**flhF (Flagellar biosynthetic protein FlhF) in Pseudomonas putida**

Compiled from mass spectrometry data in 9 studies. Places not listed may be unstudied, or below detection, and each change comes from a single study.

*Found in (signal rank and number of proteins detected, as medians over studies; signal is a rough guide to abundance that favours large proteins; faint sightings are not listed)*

- cultured cells | no. 1300 of 2100 (8 studies, middle half 1000 to 1400)

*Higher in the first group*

- engineered Pseudomonas putida KT2440 strain 2162 cells; gacA deletion vs parent strain: 3x (n=4)
- cells of engineered Pseudomonas putida KT2440 strains; evolved strain LSM1 vs parental strain JE3692, both in glucose minimal medium: 1.9x (n=4)
- cells of engineered Pseudomonas putida KT2440 strains; evolved strain LSM1 vs parental strain JE3692, both in high sugar mixture medium: 2.9x (n=4)
- Pseudomonas putida KT2440 wild-type cells carrying plasmid pTE518; 0.5 g/L isoprenol vs glucose: 4.7x (n=2)
- Pseudomonas putida KT2440 wild-type cells carrying plasmid pTE518; 1 g/L isoprenol vs glucose: 4.9x (n=2)
- Pseudomonas putida KT2440 wild-type cells carrying plasmid pTE518; 2 g/L isoprenol vs glucose: 3.3x (n=2)
- Pseudomonas putida KT2440 engineered strain 2595; 24 h vs 8 h in tubes: 1.5x (n=3)

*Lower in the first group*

- engineered Pseudomonas putida KT2440 strain 2162 cells; fleQ deletion vs parent strain: quantified only in parent 2162 (n=4)
- Pseudomonas putida KT2440 wild-type strain cultures; glucose with acetate vs glucose alone: 2.1x (n=3)
- Pseudomonas putida KT2440 isoprenol-producing CRISPRi strains; CRISPRi of PP_0812, PP_0815 vs control strain: 3.5x (n=3)
- Pseudomonas putida KT2440 CRISPRi strains engineered for isoprenol production; CRISPRi PP_0368+PP_0751+PP_0813 vs control strain: 1.6x (n=3)
- Pseudomonas putida KT2440 CRISPRi strains engineered for isoprenol production; CRISPRi PP_0368+PP_0812+PP_0813+PP_0815 vs control strain: 1.7x (n=3)
- Pseudomonas putida KT2440 CRISPRi strains engineered for isoprenol production; CRISPRi PP_0812+PP_0813+PP_1317 vs control strain: 1.6x (n=3)
- Pseudomonas putida KT2440 CRISPRi strains engineered for isoprenol production; CRISPRi PP_0812+PP_0813+PP_4189 vs control strain: 1.6x (n=3)
- Pseudomonas putida KT2440 CRISPRi strains engineered for isoprenol production; CRISPRi PP_0812+PP_0815+PP_4189 vs control strain: 1.7x (n=3)
- Pseudomonas putida KT2440 cells; 0.5 uM PQQ vs DMSO, start-phase culture: 1.7x (n=4)